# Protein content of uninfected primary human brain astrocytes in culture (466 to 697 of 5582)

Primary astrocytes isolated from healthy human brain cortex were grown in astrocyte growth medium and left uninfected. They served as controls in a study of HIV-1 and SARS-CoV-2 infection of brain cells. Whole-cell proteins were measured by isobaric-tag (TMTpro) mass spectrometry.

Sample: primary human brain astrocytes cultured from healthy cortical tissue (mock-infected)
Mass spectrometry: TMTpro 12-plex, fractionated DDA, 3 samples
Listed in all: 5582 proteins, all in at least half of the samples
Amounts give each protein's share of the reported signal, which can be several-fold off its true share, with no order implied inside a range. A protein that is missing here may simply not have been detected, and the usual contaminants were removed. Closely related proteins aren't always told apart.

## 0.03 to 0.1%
AARS1 [P49588]
ACOT9 [Q9Y305]
ACSL4 [O60488]
AFG3L2 [Q9Y4W6]
AK2 [P54819]
ALDH1L2 [Q3SY69]
ALDH9A1 [P49189]
APEX1 [P27695]
ARCN1 [P48444]
ARL6IP5 [O75915]
ARPC1A [Q92747]
ARPC1B [O15143]
ATP1B3 [P54709]
ATP5PB [P24539]
ATP6V1B2 [P21281]
BZW1 [Q7L1Q6]
CAPN1 [P07384]
CAPN2 [P17655]
CAT [P04040]
CCN2 [P29279]
CDH2 [P19022]
CHCHD3 [Q9NX63]
CLIC1 [O00299]
CLIC4 [Q9Y696]
COL1A2 [P08123]
COLGALT1 [Q8NBJ5]
COMT [P21964]
COPB1 [P53618]
CPNE3 [O75131]
CRTAP [O75718]
CRYAB [P02511]
CRYZ [Q08257]
CSPG4 [Q6UVK1]
CTSA [P10619]
CYB5R1 [Q9UHQ9]
CYCS [P99999]
DCTN1 [Q14203]
DCTN2 [Q13561]
DDX17 [Q92841]
DDX46 [Q7L014]
DKC1 [O60832]
DLAT [P10515]
DLG1 [Q12959]
DLST [P36957]
DNAJB4 [Q9UDY4]
DNAJC3 [Q13217]
DPYSL2 [Q16555]
DST [Q03001]
DSTN [P60981]
EDIL3 [O43854]
EEA1 [Q15075]
EEF1D [P29692]
EHD2 [Q9NZN4]
EIF3B [P55884]
EIF4A1 [P60842]
ELAVL1 [Q15717]
EMC1 [Q8N766]
ERAP1 [Q9NZ08]
ERGIC1 [Q969X5]
ERLIN2 [O94905]
ERO1A [Q96HE7]
ETFA [P13804]
FAP [Q12884]
FBL [P22087]
FKBP3 [Q00688]
FLOT2 [Q14254]
FNDC3B [Q53EP0]
FTH1 [P02794]
G6PD [P11413]
GAA [P10253]
GALNT2 [Q10471]
GCN1 [Q92616]
GDI2 [P50395]
GGH [Q92820]
GLB1 [P16278]
GLS [O94925]
GNAI2 [P04899]
GPD2 [P43304]
GPI [P06744]
GSN [P06396]
GSTP1 [P09211]
HIBCH [Q6NVY1]
HLA-A [P04439]
HM13 [Q8TCT9]
HMGB1 [P09429]
HNRNPA0 [Q13151]
HNRNPF [P52597]
HSD17B12 [Q53GQ0]
HUWE1 [Q7Z6Z7]
IDH3A [P50213]
IFI16 [Q16666]
IGF2BP3 [O00425]
ITGA7 [Q13683]
IVD [P26440]
KHSRP [Q92945]
KRT18 [P05783]
LAMP1 [P11279]
LAP3 [P28838]
LARS1 [Q9P2J5]
LETM1 [O95202]
LGALS3 [P17931]
LGALS3BP [Q08380]
LSS [P48449]
MACROH2A2 [Q9P0M6]
MAN2B1 [O00754]
MARCKS [P29966]
ME2 [P23368]
MFGE8 [Q08431]
MLEC [Q14165]
MX1 [P20591]
MYBBP1A [Q9BQG0]
MYDGF [Q969H8]
NCEH1 [Q6PIU2]
NDUFA4 [O00483]
NIBAN2 [Q96TA1]
NOP56 [O00567]
NPEPPS [P55786]
NUP93 [Q8N1F7]
OXCT1 [P55809]
PARK7 [Q99497]
PBXIP1 [Q96AQ6]
PDIA5 [Q14554]
PEBP1 [P30086]
PFKP [Q01813]
PGRMC2 [O15173]
PLD3 [Q8IV08]
PLIN3 [O60664]
PLXNB2 [O15031]
PNPT1 [Q8TCS8]
PPP2R1A [P30153]
PRCP [P42785]
PRDX5 [P30044]
PRPF19 [Q9UMS4]
PRPF40A [O75400]
PRPF6 [O94906]
PSMA3 [P25788]
PSMA4 [P25789]
PSMA6 [P60900]
PSMA7 [O14818]
PSMC1 [P62191]
PSMC3 [P17980]
PSMC4 [P43686]
PSMC5 [P62195]
PSMC6 [P62333]
PSMD12 [O00232]
PSMD3 [O43242]
PSMD6 [Q15008]
PSME1 [Q06323]
PTPN1 [P18031]
PYCR1 [P32322]
PYGL [P06737]
RAB10 [P61026]
RAB14 [P61106]
RAB1A [P62820]
RAD50 [Q92878]
RALY [Q9UKM9]
RAN [P62826]
RANBP2 [P49792]
RDH11 [Q8TC12]
RDX [P35241]
RECQL [P46063]
RFTN1 [Q14699]
RO60 [P10155]
RPL14 [P50914]
RPL18 [Q07020]
RPL18A [Q02543]
RPL22 [P35268]
RPL24 [P83731]
RPL27 [P61353]
RPL32 [P62910]
RPL35 [P42766]
RPLP0 [P05388]
RPS10 [P46783]
RPS12 [P25398]
RPS14 [P62263]
RPS23 [P62266]
RPSA [P08865]
RRAS [P10301]
RTCB [Q9Y3I0]
S100A10 [P60903]
SARS1 [P49591]
SDHB [P21912]
SEC11A [P67812]
SEC22B [O75396]
SEPTIN2 [Q15019]
SFXN1 [Q9H9B4]
SGPL1 [O95470]
SLC16A3 [O15427]
SLC25A5 [P05141]
SOD1 [P00441]
SPCS2 [Q15005]
SPTLC1 [O15269]
SRPRA [P08240]
SRRT [Q9BXP5]
SRSF1 [Q07955]
SSR4 [P51571]
STRAP [Q9Y3F4]
STT3A [P46977]
STT3B [Q8TCJ2]
SUCLA2 [Q9P2R7]
SUCLG1 [P53597]
SUCLG2 [Q96I99]
TARS1 [P26639]
TECR [Q9NZ01]
TFRC [P02786]
THRAP3 [Q9Y2W1]
TIMM44 [O43615]
TMED2 [Q15363]
TMOD3 [Q9NYL9]
TNKS1BP1 [Q9C0C2]
TOP2B [Q02880]
TRAP1 [Q12931]
TXN [P10599]
TXNRD1 [Q16881]
UPF1 [Q92900]
UQCRC1 [P31930]
USO1 [O60763]
UTRN [P46939]
VARS1 [P26640]
VASP [P50552]
YARS1 [P54577]

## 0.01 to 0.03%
ABCD3 [P28288]
COTL1 [Q14019]
CPD [O75976]
DNAJA1 [P31689]
DNAJA2 [O60884]
EIF4A3 [P38919]
MARS1 [P56192]
PGM1 [P36871]
PSMD13 [Q9UNM6]
PSME2 [Q9UL46]
TAP2 [Q03519]